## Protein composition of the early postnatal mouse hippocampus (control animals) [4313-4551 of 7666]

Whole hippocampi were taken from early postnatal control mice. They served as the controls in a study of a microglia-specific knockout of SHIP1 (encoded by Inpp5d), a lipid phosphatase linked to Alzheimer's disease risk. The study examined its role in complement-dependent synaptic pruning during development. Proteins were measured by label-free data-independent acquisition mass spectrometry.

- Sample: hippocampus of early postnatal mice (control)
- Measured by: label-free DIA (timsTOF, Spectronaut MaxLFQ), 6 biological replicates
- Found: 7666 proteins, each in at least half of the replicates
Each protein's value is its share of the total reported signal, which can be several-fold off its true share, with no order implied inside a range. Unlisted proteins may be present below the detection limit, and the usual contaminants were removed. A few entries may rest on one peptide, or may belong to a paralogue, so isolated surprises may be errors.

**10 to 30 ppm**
Aatk (Serine/threonine-protein kinase LMTK1) [Q80YE4]; Acad11 (Acyl-CoA dehydrogenase family member 11) [Q80XL6]; Aga (N(4)-(beta-N-acetylglucosaminyl)-L-asparaginase) [Q64191]; Agpat5 (1-acyl-sn-glycerol-3-phosphate acyltransferase epsilon) [Q9D1E8]; Agt (Angiotensinogen) [P11859]; Akap1 (A-kinase anchor protein 1, mitochondrial) [O08715]; Akap8 (A-kinase anchor protein 8) [Q9DBR0]; Alg5 (Dolichyl-phosphate beta-glucosyltransferase) [Q9DB25]; Ankh (Mineralization regulator ANKH) [Q9JHZ2]; Ankrd17 (Ankyrin repeat domain-containing protein 17) [Q99NH0]; Apool (MICOS complex subunit Mic27) [Q78IK4]; Arhgef1 (Rho guanine nucleotide exchange factor 1) [Q61210]; Arhgef4 (Rho guanine nucleotide exchange factor 4) [Q7TNR9]; Ark2n (Protein ARK2N) [Q8BH50]; Arrb2 (Beta-arrestin-2) [Q91YI4].
As3mt (Arsenite methyltransferase) [Q91WU5]; Atp8a2 (Phospholipid-transporting ATPase IB) [P98200]; Bag3 (BAG family molecular chaperone regulator 3) [Q9JLV1]; Bbln (Bublin coiled-coil protein) [P58686]; Bcam (Basal cell adhesion molecule) [Q9R069]; Bloc1s1 (Biogenesis of lysosome-related organelles complex 1 subunit 1) [O55102]; Bmerb1 (bMERB domain-containing protein 1) [Q8R1Y2]; Bsdc1 (BSD domain-containing protein 1) [Q80Y55]; C1qc (Complement C1q subcomponent subunit C) [Q02105]; C2cd4c (C2 calcium-dependent domain-containing protein 4C) [Q5HZI2]; C9orf72 (Guanine nucleotide exchange factor C9orf72 homolog) [Q6DFW0]; Cand2 (Cullin-associated NEDD8-dissociated protein 2) [Q6ZQ73]; Ccdc127 (Coiled-coil domain-containing protein 127) [Q3TC33]; Cd9 (CD9 antigen) [P40240]; Cd93 (Complement component C1q receptor) [O89103].
Cdc34 (Ubiquitin-conjugating enzyme E2 R1) [Q8CFI2]; Cdc40 (Pre-mRNA-processing factor 17) [Q9DC48]; Cdk5rap3 (CDK5 regulatory subunit-associated protein 3) [Q99LM2]; Chrm1 (Muscarinic acetylcholine receptor M1) [P12657]; Ciao1 (Probable cytosolic iron-sulfur protein assembly protein CIAO1) [Q99KN2]; Cibar1 (CBY1-interacting BAR domain-containing protein 1) [Q8BP22]; Cmtr1 (Cap-specific mRNA (nucleoside-2'-O-)-methyltransferase 1) [Q9DBC3]; Col6a3 (Collagen, type VI, alpha 3) [A0A087WS16]; Coq6 (Ubiquinone biosynthesis monooxygenase COQ6, mitochondrial) [Q8R1S0]; Coq8a (Atypical kinase COQ8A, mitochondrial) [Q60936]; Cpeb4 (Cytoplasmic polyadenylation element-binding protein 4) [Q7TN98]; Csmd3 (CUB and sushi domain-containing protein 3) [Q80T79]; Csnk1g1 (Casein kinase I isoform gamma-1) [Q8BTH8]; Ctsf (Cathepsin F) [Q9R013]; Ctss (Cathepsin S) [O70370].
Custos (Protein CUSTOS) [Q3UY34]; Dapk1 (Death-associated protein kinase 1) [Q80YE7]; Dars2 (Aspartate--tRNA ligase, mitochondrial) [Q8BIP0]; Dennd1a (DENN domain-containing protein 1A) [Q8K382]; Dennd5b (DENN domain-containing protein 5B) [A2RSQ0]; Depdc5 (GATOR1 complex protein DEPDC5) [P61460]; Derl1 (Derlin-1) [Q99J56]; Dguok (Deoxyguanosine kinase, mitochondrial) [Q9QX60]; Dhcr24 (Delta(24)-sterol reductase) [Q8VCH6]; Dhrs7b (Dehydrogenase/reductase SDR family member 7B) [Q99J47]; Diablo (Diablo IAP-binding mitochondrial protein) [Q9JIQ3]; Diaph2 (Protein diaphanous homolog 2) [O70566]; Dicer1 (Endoribonuclease Dicer) [F8VQ54]; Dmac2l (ATP synthase subunit s, mitochondrial) [Q9CRA7]; Dnaaf9 (Dynein axonemal assembly factor 9) [Q7TT23].
Dock1 (Dedicator of cytokinesis protein 1) [Q8BUR4]; Dock10 (Dedicator of cytokinesis protein 10) [Q8BZN6]; Dpm3 (Dolichol-phosphate mannosyltransferase subunit 3) [Q9D1Q4]; Drc7 (Dynein regulatory complex subunit 7) [Q6V3W6]; Eif4ebp2 (Eukaryotic translation initiation factor 4E-binding protein 2) [P70445]; Elfn1 (Protein ELFN1) [Q8C8T7]; Emb (Embigin) [P21995]; Ergic2 (Endoplasmic reticulum-Golgi intermediate compartment protein 2) [Q9CR89]; Exosc4 (Exosome complex component RRP41) [Q921I9]; Fam81a (Protein FAM81A) [Q3UXZ6]; Fbll1 (RNA 2'-O-methyltransferase FBLL1) [Q80WS3]; Fbxl15 (F-box/LRR-repeat protein 15) [Q91W61]; Fbxo6 (F-box only protein 6) [Q9QZN4]; Fchsd2 (F-BAR and double SH3 domains protein 2) [Q3USJ8]; Fdft1 (Squalene synthase) [P53798].
Fermt3 (Fermitin family homolog 3) [Q8K1B8]; Fgd1 (FYVE, RhoGEF and PH domain-containing protein 1) [P52734]; Fgf1 (Fibroblast growth factor 1) [P61148]; Foxg1 (Forkhead box protein G1) [Q60987]; Frg1 (Protein FRG1) [P97376]; Frmpd4 (FERM and PDZ domain-containing protein 4) [A2AFR3]; Fut11 (GDP-fucose protein O-fucosyltransferase 4) [Q8BHC9]; Galc (Galactocerebrosidase) [P54818]; Gatb (Glutamyl-tRNA(Gln) amidotransferase subunit B, mitochondrial) [Q99JT1]; Gca (Grancalcin) [Q8VC88]; Gnal (Guanine nucleotide-binding protein G(olf) subunit alpha) [Q8CGK7]; Gosr1 (Golgi SNAP receptor complex member 1) [O88630]; Gpr162 (Probable G-protein coupled receptor 162) [Q3UN16]; Hs2st1 (Heparan sulfate 2-O-sulfotransferase 1) [Q8R3H7]; Hspa14 (Heat shock 70 kDa protein 14) [Q99M31].
Hspa1l (Heat shock 70 kDa protein 1-like) [P16627]; Ilkap (Integrin-linked kinase-associated serine/threonine phosphatase 2C) [Q8R0F6]; Inppl1 (Phosphatidylinositol 3,4,5-trisphosphate 5-phosphatase 2) [Q6P549]; Ints3 (Integrator complex subunit 3) [Q7TPD0]; Irf3 (Interferon regulatory factor 3) [P70671]; Itch (E3 ubiquitin-protein ligase Itchy) [Q8C863]; Itga7 (Integrin alpha-7) [Q61738]; Kazn (Kazrin) [Q69ZS8]; Kcnj6 (G protein-activated inward rectifier potassium channel 2) [A0A338P6L0]; Kctd3 (BTB/POZ domain-containing protein KCTD3) [Q8BFX3]; Keap1 (Kelch-like ECH-associated protein 1) [Q9Z2X8]; Kifc2 (Kinesin-like protein) [A0A2R8W6X1]; Lactb2 (Endoribonuclease LACTB2) [Q99KR3]; Lamp5 (Lysosome-associated membrane glycoprotein 5) [Q9D387]; Larp7 (La-related protein 7) [Q05CL8].
Limd2 (LIM domain-containing protein 2) [Q8BGB5]; Lpcat3 (Lysophospholipid acyltransferase 5) [Q91V01]; Lrrc73 (Gm88 protein) [B2RWC4]; Lyn (Tyrosine-protein kinase Lyn) [P25911]; Lynx1 (Ly-6/neurotoxin-like protein 1) [P0DP60]; Lyrm7 (Complex III assembly factor LYRM7) [Q9DA03]; Maged2 (MAGE family member D2) [Q9ER67]; Mapk8ip1 (C-Jun-amino-terminal kinase-interacting protein 1) [Q9WVI9]; Mcc (Mutated in colorectal cancers) [E9PWI3]; Mest (Mesoderm-specific transcript protein) [Q07646]; Mfge8 (Lactadherin) [P21956]; Mfn1 (Mitofusin-1) [Q811U4]; Mmgt1 (ER membrane protein complex subunit 5) [Q8K273]; Mrpl49 (Large ribosomal subunit protein mL49) [Q9CQ40]; Mrps11 (Small ribosomal subunit protein uS11m) [Q9DCA2].
Mrps16 (Small ribosomal subunit protein bS16m) [Q9CPX7]; Mrps17 (Small ribosomal subunit protein uS17m) [Q9CQE3]; Mturn (Maturin) [Q8CGA4]; Myadm (Myeloid-associated differentiation marker) [O35682]; Myorg (Myogenesis-regulating glycosidase) [Q69ZQ1]; Myrip (Rab effector MyRIP) [Q8K3I4]; Nacc1 (Nucleus accumbens-associated protein 1) [Q7TSZ8]; Nap1l5 (Nucleosome assembly protein 1-like 5) [Q9JJF0]; Ncoa1 (Nuclear receptor coactivator 1) [P70365]; Ndufa1 (NADH dehydrogenase [ubiquinone] 1 alpha subcomplex subunit 1) [O35683]; Nectin3 (Nectin-3) [Q9JLB9]; Nhsl2 (NHS-like protein 2) [B1AXH1]; Nkiras1 (NF-kappa-B inhibitor-interacting Ras-like protein 1) [Q8CEC5]; Noct (Nocturnin) [O35710]; Nop2 (28S rRNA (cytosine-C(5))-methyltransferase) [Q922K7].
Nsg1 (Neuronal vesicle trafficking-associated protein 1) [Q62092]; Ntmt1 (N-terminal Xaa-Pro-Lys N-methyltransferase 1) [Q8R2U4]; Ntpcr (Cancer-related nucleoside-triphosphatase homolog) [Q9CQA9]; Nubp2 (Cytosolic Fe-S cluster assembly factor NUBP2) [Q9R061]; Nudt19 (Acyl-coenzyme A diphosphatase NUDT19) [P11930]; Nup62 (Nuclear pore glycoprotein p62) [Q63850]; Olfm2 (Noelin-2) [Q8BM13]; Osbp2 (Oxysterol-binding protein 2) [Q5QNQ6]; Otud7a (OTU domain-containing protein 7A) [Q8R554]; P4htm (Transmembrane prolyl 4-hydroxylase) [Q8BG58]; Pak6 (Serine/threonine-protein kinase PAK 6) [Q3ULB5]; Pank4 (4'-phosphopantetheine phosphatase) [Q80YV4]; Parn (Poly(A)-specific ribonuclease PARN) [Q8VDG3]; Parp3 (Protein mono-ADP-ribosyltransferase PARP3) [Q3ULW8]; Pcdh8 (Protocadherin-8) [Q7TSK3].
Pcdhgc3 (Protocadherin gamma C3) [Q91XX1]; Pex11b (Peroxisomal membrane protein 11B) [Q9Z210]; Pi4kb (Phosphatidylinositol 4-kinase beta) [Q8BKC8]; Pigt (GPI-anchor transamidase component PIGT) [Q8BXQ2]; Pik3cd (Phosphatidylinositol 4,5-bisphosphate 3-kinase catalytic subunit delta isoform) [O35904]; Pisd (Phosphatidylserine decarboxylase proenzyme, mitochondrial) [Q8BSF4]; Ppil4 (Peptidyl-prolyl cis-trans isomerase-like 4) [Q9CXG3]; Ppox (Protoporphyrinogen oxidase) [P51175]; Ppp1r8 (Nuclear inhibitor of protein phosphatase 1) [Q8R3G1]; Prrt2 (Proline-rich transmembrane protein 2) [E9PUL5]; Prune2 (Protein prune homolog 2) [Q52KR3]; Psen1 (Presenilin-1) [P49769]; Ptar1 (Protein prenyltransferase alpha subunit repeat-containing 1) [A0A494B9V8]; Ptdss1 (Phosphatidylserine synthase 1) [Q99LH2]; Ptpmt1 (Phosphatidylglycerophosphatase and protein-tyrosine phosphatase 1) [Q66GT5].
Pts (6-pyruvoyl tetrahydrobiopterin synthase) [Q9R1Z7]; Pygl (Alpha-1,4 glucan phosphorylase) [Q3UEJ6]; Q8WUR0 (Protein C19orf12 homolog); Q9CRC3 (UPF0235 protein C15orf40 homolog); Rad21 (Double-strand-break repair protein rad21 homolog) [Q61550]; Rapgefl1 (Rap guanine nucleotide exchange factor-like 1) [Q68EF8]; Rasa2 (Ras GTPase-activating protein 2) [P58069]; Rbm15 (RNA-binding protein 15) [Q0VBL3]; Rbm3 (RNA-binding protein 3) [O89086]; Rftn1 (Raftlin) [Q6A0D4]; Rhog (Rho-related GTP-binding protein RhoG) [P84096]; Rictor (Rapamycin-insensitive companion of mTOR) [Q6QI06]; Rilpl1 (RILP-like protein 1) [Q9JJC6]; Rp2 (Protein XRP2) [Q9EPK2]; Rpa1 (Replication protein A 70 kDa DNA-binding subunit) [Q8VEE4].
Rpl22l1 (Ribosomal protein eL22-like 1) [Q9D7S7]; Rps6ka1 (Ribosomal protein S6 kinase alpha-1) [P18653]; S100a11 (Protein S100-A11) [P50543]; Scamp4 (Secretory carrier-associated membrane protein 4) [Q9JKV5]; Sec62 (Translocation protein SEC62) [Q8BU14]; Seh1l (Nucleoporin SEH1) [Q8R2U0]; Sema4d (Semaphorin-4D) [O09126]; Serpinf1 (Pigment epithelium-derived factor) [P97298]; Sin3a (Paired amphipathic helix protein Sin3a) [Q60520]; Slc12a4 (Solute carrier family 12 member 4) [Q9JIS8]; Slc23a2 (Solute carrier family 23 member 2) [Q9EPR4]; Slc4a3 (Anion exchange protein 3) [P16283]; Smg1 (Serine/threonine-protein kinase SMG1) [Q8BKX6]; Smpd2 (Sphingomyelin phosphodiesterase 2) [O70572]; Smpdl3a (Cyclic GMP-AMP phosphodiesterase SMPDL3A) [P70158].
Snx10 (Sorting nexin-10) [Q9CWT3]; Specc1l (Cytospin-A) [Q2KN98]; Spire1 (Protein spire homolog 1) [A0A5H1ZRL1]; Spry2 (Protein sprouty homolog 2) [Q9QXV8]; Strip2 (Striatin-interacting proteins 2) [Q8C9H6]; Stx5 (Syntaxin-5) [Q8K1E0]; Surf6 (Surfeit locus protein 6) [P70279]; Tab1 (TGF-beta-activated kinase 1 and MAP3K7-binding protein 1) [Q8CF89]; Taf15 (TATA-box-binding protein-associated factor 15) [Q8BQ46]; Tax1bp1 (Tax1-binding protein 1 homolog) [Q3UKC1]; Tbc1d22a (TBC1 domain family member 22A) [Q8R5A6]; Tcp11l1 (T-complex protein 11-like protein 1) [Q8BTG3]; Tdrd3 (Tudor domain-containing protein 3) [Q91W18]; Them6 (Protein THEM6) [Q80ZW2]; Thoc3 (THO complex subunit 3) [Q8VE80].
Tmed2 (Transmembrane emp24 domain-containing protein 2) [Q9R0Q3]; Tmed8 (Protein TMED8) [Q3UHI4]; Tmem106b (Transmembrane protein 106B) [Q80X71]; Tmem9b (Transmembrane protein 9B) [Q9JJR8]; Tpmt (Thiopurine S-methyltransferase) [O55060]; Tstd3 (Thiosulfate sulfurtransferase/rhodanese-like domain-containing protein 3) [Q9D0B5]; Tubal3 (Tubulin alpha chain-like 3) [Q3UX10]; Tubgcp3 (Gamma-tubulin complex component 3) [P58854]; Txndc9 (Thioredoxin domain-containing protein 9) [Q9CQ79]; Txnl4a (Thioredoxin-like protein 4A) [P83877]; Tyro3 (Tyrosine-protein kinase receptor TYRO3) [P55144]; Ubac1 (Ubiquitin-associated domain-containing protein 1) [Q8VDI7]; Ubr5 (E3 ubiquitin-protein ligase UBR5) [Q80TP3]; Ugdh (UDP-glucose 6-dehydrogenase) [O70475]; Vps37b (Vacuolar protein sorting-associated protein 37B) [Q8R0J7].
Vtn (Vitronectin) [P29788]; Wars2 (Tryptophan--tRNA ligase, mitochondrial) [Q9CYK1]; Wdr41 (WD repeat-containing protein 41) [Q3UDP0]; Wdr45b (WD repeat domain phosphoinositide-interacting protein 3) [Q9CR39]; Xkr4 (XK-related protein 4) [Q5GH67]; Xpnpep3 (Xaa-Pro aminopeptidase 3) [B7ZMP1]; Zfr2 (Zinc finger RNA-binding protein 2) [E9Q5M4]; Zkscan16 (Zinc finger with KRAB and SCAN domains 16) [A2ALW2]; Zmym3 (Zinc finger MYM-type protein 3) [Q9JLM4]; Zmynd8 (Zinc finger, MYND-type-containing 8) [A2A482]; Znf365 (Protein ZNF365) [Q8BG89]; Znf598 (E3 ubiquitin-protein ligase ZNF598) [Q80YR4]; Znrd2 (Protein ZNRD2) [P56873]; Zranb2 (Zinc finger Ran-binding domain-containing protein 2) [Q9R020].